# Streptavidin pull-downs from human T cells expressing UltraID-tagged wild-type HOIP versus cells without UltraID

HOIP (RNF31) is the catalytic subunit of LUBAC, the ubiquitin ligase complex that makes linear ubiquitin chains and acts in immune signalling pathways that also involve the protease MALT1. Human T cells expressing wild-type HOIP fused to the biotin ligase UltraID were compared with cells lacking UltraID. In both, biotinylated proteins were captured on streptavidin and identified by mass spectrometry.

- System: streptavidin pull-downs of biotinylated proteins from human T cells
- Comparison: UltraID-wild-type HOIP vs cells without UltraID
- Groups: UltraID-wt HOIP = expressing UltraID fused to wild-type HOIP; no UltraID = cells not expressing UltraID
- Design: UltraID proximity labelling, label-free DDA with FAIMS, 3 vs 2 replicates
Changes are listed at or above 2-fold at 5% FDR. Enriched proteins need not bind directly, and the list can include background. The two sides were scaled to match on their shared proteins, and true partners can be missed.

Of 125 proteins compared, 3 were enriched.

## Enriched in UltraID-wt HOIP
Elongin-B (ELOB) [Q15370]: 7.5-fold.

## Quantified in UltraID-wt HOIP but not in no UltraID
E3 ubiquitin-protein ligase RNF31 (RNF31) [Q96EP0]: 3/3 replicates; RanBP-type and C3HC4-type zinc finger-containing protein 1 (RBCK1) [Q9BYM8]: 3/3 replicates.

HOIP and its LUBAC partner HOIL-1 (RBCK1) were found only in cells expressing the fusion and were not detected in cells without UltraID. Because the control lacks any biotin ligase, proteins enriched here may reflect labelling by UltraID in general and not specifically proximity to HOIP; elongin B is one such candidate.